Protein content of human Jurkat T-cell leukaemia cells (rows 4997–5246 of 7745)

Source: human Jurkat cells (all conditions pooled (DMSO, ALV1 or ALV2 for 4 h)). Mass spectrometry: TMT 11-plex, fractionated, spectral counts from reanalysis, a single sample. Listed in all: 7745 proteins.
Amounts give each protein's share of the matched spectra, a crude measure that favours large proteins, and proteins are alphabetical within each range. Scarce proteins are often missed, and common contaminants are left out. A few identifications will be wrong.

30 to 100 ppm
Gene,Description
ABCB8,Mitochondrial potassium channel ATP-binding subunit
ABI3,ABI gene family member 3
ACD,Adrenocortical dysplasia protein homolog
ACTR1B,Beta-centractin
ADAM17,Disintegrin and metalloproteinase domain-containing protein 17
ALG2,"Alpha-1,3/1,6-mannosyltransferase ALG2"
AMZ2,Archaemetzincin-2
ANKRD39,Ankyrin repeat domain-containing protein 39
ANKRD54,Ankyrin repeat domain-containing protein 54
AP5B1,AP-5 complex subunit beta-1
APPBP2,Amyloid protein-binding protein 2
ARFRP1,ADP-ribosylation factor-related protein 1
ARID3B,AT-rich interactive domain-containing protein 3B
ARL14EP,ARL14 effector protein
ARL3,ADP-ribosylation factor-like protein 3
ARMT1,Damage-control phosphatase ARMT1
ARPP21,cAMP-regulated phosphoprotein 21
ATG12,Ubiquitin-like protein ATG12
ATL2,Atlastin-2
ATP5MG,"ATP synthase F(0) complex subunit g, mitochondrial"
ATP6AP1,V-type proton ATPase subunit S1
ATPAF2,ATP synthase mitochondrial F1 complex assembly factor 2
ATXN1L,Ataxin-1-like
AUH,"Methylglutaconyl-CoA hydratase, mitochondrial"
BACH1,Transcription regulator protein BACH1
BIN1,Myc box-dependent-interacting protein 1
BMI1,Polycomb complex protein BMI-1
BPHL,Serine hydrolase BPHL
BRI3BP,BRI3-binding protein
C15orf39,Uncharacterized protein C15orf39
C3orf38,Uncharacterized protein C3orf38
C7orf25,UPF0415 protein C7orf25
CA8,Carbonic anhydrase-related protein
CAMLG,Guided entry of tail-anchored proteins factor CAMLG
CCDC15,Coiled-coil domain-containing protein 15
CCDC85C,Coiled-coil domain-containing protein 85C
CCNL1,Cyclin-L1
CD2,T-cell surface antigen CD2
CD226,CD226 antigen
CD84,SLAM family member 5
CHI3L2,Chitinase-3-like protein 2
CHMP1B,Charged multivesicular body protein 1b
CHMP3,Charged multivesicular body protein 3
CHURC1,Protein Churchill
CKS2,Cyclin-dependent kinases regulatory subunit 2
CLEC11A,C-type lectin domain family 11 member A
CNST,Consortin
COMMD3,COMM domain-containing protein 3
COMMD5,COMM domain-containing protein 5
CRELD2,Protein disulfide isomerase CRELD2
CTU2,Cytoplasmic tRNA 2-thiolation protein 2
DCAF12,DDB1- and CUL4-associated factor 12
DEAF1,Deformed epidermal autoregulatory factor 1 homolog
DERL1,Derlin-1
DHCR7,7-dehydrocholesterol reductase
DHODH,"Dihydroorotate dehydrogenase (quinone), mitochondrial"
DIP2A,Disco-interacting protein 2 homolog A
DNAL1,Dynein axonemal light chain 1
E2F7,Transcription factor E2F7
EEF1AKMT2,EEF1A lysine methyltransferase 2
ELP6,Elongator complex protein 6
EMC4,ER membrane protein complex subunit 4
EMC7,Endoplasmic reticulum membrane protein complex subunit 7
ENPP4,Bis(5'-adenosyl)-triphosphatase ENPP4
ETHE1,"Persulfide dioxygenase ETHE1, mitochondrial"
EYA3,Protein phosphatase EYA3
FAM118B,Protein FAM118B
FAM193B,Protein FAM193B
FAS,Tumor necrosis factor receptor superfamily member 6
FBXO11,F-box only protein 11
FCGRT,IgG receptor FcRn large subunit p51
FGD6,"FYVE, RhoGEF and PH domain-containing protein 6"
FIG4,Polyphosphoinositide phosphatase
FIS1,Mitochondrial fission 1 protein
FKBP7,Peptidyl-prolyl cis-trans isomerase FKBP7
FPGT,Fucose-1-phosphate guanylyltransferase
FUCA1,Tissue alpha-L-fucosidase
GBA1,Lysosomal acid glucosylceramidase
GEMIN2,Gem-associated protein 2
GID4,Glucose-induced degradation protein 4 homolog
GINS2,DNA replication complex GINS protein PSF2
GKAP1,G kinase-anchoring protein 1
GMEB2,Glucocorticoid modulatory element-binding protein 2
GNG2,Guanine nucleotide-binding protein G(I)/G(S)/G(O) subunit gamma-2
GPAT4,Glycerol-3-phosphate acyltransferase 4
GPRIN1,G protein-regulated inducer of neurite outgrowth 1
GPSM1,G-protein-signaling modulator 1
GRK5,G protein-coupled receptor kinase 5
GTPBP3,"5-taurinomethyluridine-[tRNA] synthase subunit GTPB3, mitochondrial"
GUF1,"Translation factor GUF1, mitochondrial"
GZF1,GDNF-inducible zinc finger protein 1
HAX1,HCLS1-associated protein X-1
HDDC2,5'-deoxynucleotidase HDDC2
HIBADH,"3-hydroxyisobutyrate dehydrogenase, mitochondrial"
HLA-C,"HLA class I histocompatibility antigen, C alpha chain"
HOXB4,Homeobox protein Hox-B4
IBA57,"Iron-sulfur cluster assembly factor IBA57, mitochondrial"
IDH3G,"Isocitrate dehydrogenase [NAD] subunit gamma, mitochondrial"
INPP5F,Phosphatidylinositide phosphatase SAC2
INTS6L,Integrator complex subunit 6-like
IRAK1,Interleukin-1 receptor-associated kinase 1
ISCA2,"Iron-sulfur cluster assembly 2 homolog, mitochondrial"
ITM2A,Integral membrane protein 2A
ITPKC,Inositol-trisphosphate 3-kinase C
JAK3,Tyrosine-protein kinase JAK3
KAT5,Histone acetyltransferase KAT5
KDM8,Bifunctional peptidase and arginyl-hydroxylase JMJD5
KIF5A,Kinesin heavy chain isoform 5A
KMT2E,Inactive histone-lysine N-methyltransferase 2E
LAMP2,Lysosome-associated membrane glycoprotein 2
LINC00479,Putative uncharacterized protein encoded by LINC00479
LIPA,Lysosomal acid lipase/cholesteryl ester hydrolase
LRRC8D,Volume-regulated anion channel subunit LRRC8D
LSM7,U6 snRNA-associated Sm-like protein LSm7
LYRM7,Complex III assembly factor LYRM7
MAGI3,"Membrane-associated guanylate kinase, WW and PDZ domain-containing protein 3"
MAP2K4,Dual specificity mitogen-activated protein kinase kinase 4
MAST2,Microtubule-associated serine/threonine-protein kinase 2
MEAK7,MTOR-associated protein MEAK7
MED22,Mediator of RNA polymerase II transcription subunit 22
MEF2A,Myocyte-specific enhancer factor 2A
MGAT1,"Alpha-1,3-mannosyl-glycoprotein 2-beta-N-acetylglucosaminyltransferase"
MGAT5,"Alpha-1,6-mannosylglycoprotein 6-beta-N-acetylglucosaminyltransferase A"
MIB2,E3 ubiquitin-protein ligase MIB2
MICU1,"Calcium uptake protein 1, mitochondrial"
MINK1,Misshapen-like kinase 1
MINPP1,Multiple inositol polyphosphate phosphatase 1
MMAB,Corrinoid adenosyltransferase MMAB
MRPL17,Large ribosomal subunit protein bL17m
MRPL48,Large ribosomal subunit protein mL48
MRPS11,Small ribosomal subunit protein uS11m
MRPS26,Small ribosomal subunit protein mS26
MTHFS,5-formyltetrahydrofolate cyclo-ligase
MYADM,Myeloid-associated differentiation marker
MYO6,Unconventional myosin-VI
NAA20,N-alpha-acetyltransferase 20
NAA40,N-alpha-acetyltransferase 40
NAB1,NGFI-A-binding protein 1
NADK,NAD kinase
NAF1,H/ACA ribonucleoprotein complex non-core subunit NAF1
NAXD,ATP-dependent (S)-NAD(P)H-hydrate dehydratase
NDUFA4,Cytochrome c oxidase subunit NDUFA4
NDUFA7,NADH dehydrogenase [ubiquinone] 1 alpha subcomplex subunit 7
NDUFAF3,NADH dehydrogenase [ubiquinone] 1 alpha subcomplex assembly factor 3
NDUFB11,"NADH dehydrogenase [ubiquinone] 1 beta subcomplex subunit 11, mitochondrial"
NDUFS7,"NADH dehydrogenase [ubiquinone] iron-sulfur protein 7, mitochondrial"
NHEJ1,Non-homologous end-joining factor 1
NRBF2,Nuclear receptor-binding factor 2
NTHL1,Endonuclease III-like protein 1
PARD6B,Partitioning defective 6 homolog beta
PDE6D,"Retinal rod rhodopsin-sensitive cGMP 3',5'-cyclic phosphodiesterase subunit delta"
PFDN4,Prefoldin subunit 4
PI16,Peptidase inhibitor 16
PIGS,GPI-anchor transamidase component PIGS
PINX1,PIN2/TERF1-interacting telomerase inhibitor 1
PNMA2,Paraneoplastic antigen Ma2
PNMA8A,Paraneoplastic antigen-like protein 8A
POLE3,DNA polymerase epsilon subunit 3
POLG2,DNA polymerase subunit gamma-2
POLR2J3,DNA-directed RNA polymerase II subunit RPB11-b2
POLR2L,"DNA-directed RNA polymerases I, II, and III subunit RPABC5"
POLR3G,DNA-directed RNA polymerase III subunit RPC7
PPIP5K1,Inositol hexakisphosphate and diphosphoinositol-pentakisphosphate kinase 1
PPP1CC,Serine/threonine-protein phosphatase PP1-gamma catalytic subunit
PPP1R14B,Protein phosphatase 1 regulatory subunit 14B
PPRC1,Peroxisome proliferator-activated receptor gamma coactivator-related protein 1
PRAG1,Inactive tyrosine-protein kinase PRAG1
PRKAR2B,cAMP-dependent protein kinase type II-beta regulatory subunit
PTRH1,Peptidyl-tRNA hydrolase
PTRH2,"Peptidyl-tRNA hydrolase 2, mitochondrial"
PUS10,tRNA pseudouridine synthase Pus10
RAB22A,Ras-related protein Rab-22A
RAB27A,Ras-related protein Rab-27A
RAB35,Ras-related protein Rab-35
RAB3D,Ras-related protein Rab-3D
RAB4B,Ras-related protein Rab-4B
RAB5C,Ras-related protein Rab-5C
RABIF,Guanine nucleotide exchange factor MSS4
RAMAC,RNA guanine-N7 methyltransferase activating subunit
RAPGEF2,Rap guanine nucleotide exchange factor 2
RC3H2,Roquin-2
RECK,Reversion-inducing cysteine-rich protein with Kazal motifs
REV3L,DNA polymerase zeta catalytic subunit
RFX3,Transcription factor RFX3
RGP1,RAB6A-GEF complex partner protein 2
RHOF,Rho-related GTP-binding protein RhoF
RIMOC1,RAB7A-interacting MON1-CCZ1 complex subunit 1
RMND1,Required for meiotic nuclear division protein 1 homolog
RNASEH1,Ribonuclease H1
RP9,Retinitis pigmentosa 9 protein
RPS6KC1,Ribosomal protein S6 kinase delta-1
RSL24D1,Probable ribosome biogenesis protein RLP24
SCLT1,Sodium channel and clathrin linker 1
SEC14L2,SEC14-like protein 2
SELENOO,"Protein adenylyltransferase SelO, mitochondrial"
SEMA7A,Semaphorin-7A
SEPTIN5,Septin-5
SGO2,Shugoshin 2
SIGIRR,Single Ig IL-1-related receptor
SIKE1,Suppressor of IKBKE 1
SLC1A5,Neutral amino acid transporter B(0)
SLC25A17,Peroxisomal membrane protein PMP34
SLC25A4,ADP/ATP translocase 1
SLC30A7,Zinc transporter 7
SMURF2,E3 ubiquitin-protein ligase SMURF2
SNAPC4,snRNA-activating protein complex subunit 4
SNAPIN,SNARE-associated protein Snapin
SNX4,Sorting nexin-4
SOX4,Transcription factor SOX-4
SPTY2D1,Protein SPT2 homolog
SRP19,Signal recognition particle 19 kDa protein
STK17B,Serine/threonine-protein kinase 17B
STK35,Serine/threonine-protein kinase 35
TAF10,Transcription initiation factor TFIID subunit 10
TBC1D14,TBC1 domain family member 14
TEDC1,Tubulin epsilon and delta complex protein 1
TESC,Calcineurin B homologous protein 3
TET2,Methylcytosine dioxygenase TET2
TFAP4,Transcription factor AP-4
TFDP2,Transcription factor Dp-2
THTPA,Thiamine-triphosphatase
TIAM1,Rho guanine nucleotide exchange factor TIAM1
TIMM9,Mitochondrial import inner membrane translocase subunit Tim9
TIMMDC1,"Complex I assembly factor TIMMDC1, mitochondrial"
TMEM70,"Transmembrane protein 70, mitochondrial"
TOMM22,Mitochondrial import receptor subunit TOM22 homolog
TOR1B,Torsin-1B
TP53I3,Quinone oxidoreductase PIG3
TP53RK,EKC/KEOPS complex subunit TP53RK
TRIM38,E3 ubiquitin-protein ligase TRIM38
TTC9C,Tetratricopeptide repeat protein 9C
TTPAL,Alpha-tocopherol transfer protein-like
TUBE1,Tubulin epsilon chain
UAP1L1,UDP-N-acetylhexosamine pyrophosphorylase-like protein 1
UBAC1,Ubiquitin-associated domain-containing protein 1
UBE2A,Ubiquitin-conjugating enzyme E2 A
UBE2D2,Ubiquitin-conjugating enzyme E2 D2
UBL4A,Ubiquitin-like protein 4A
UQCRB,Cytochrome b-c1 complex subunit 7
USE1,Vesicle transport protein USE1
USP6NL,USP6 N-terminal-like protein
VPS54,Vacuolar protein sorting-associated protein 54
WDR54,WD repeat-containing protein 54
WWP1,NEDD4-like E3 ubiquitin-protein ligase WWP1
ZBED1,E3 SUMO-protein ligase ZBED1
ZCCHC2,Zinc finger CCHC domain-containing protein 2
ZFAND6,AN1-type zinc finger protein 6
ZHX1,Zinc fingers and homeoboxes protein 1
ZNF462,Zinc finger protein 462
ZUP1,Zinc finger-containing ubiquitin peptidase 1